**Nucleolin (NCL), Felis catus**

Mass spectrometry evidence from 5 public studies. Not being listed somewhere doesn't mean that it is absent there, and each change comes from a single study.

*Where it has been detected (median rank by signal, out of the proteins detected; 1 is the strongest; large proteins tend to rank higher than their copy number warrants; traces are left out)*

renal cortex [#150 of 2600 (1 study)]
renal medulla [#150 of 2400 (1 study)]
oocytes [#320 of 3200 (1 study)]
brain [#220 of 1300 (1 study)]
blood serum [#300 of 1600 (1 study)]
connective tissue [#790 of 1800 (1 study)]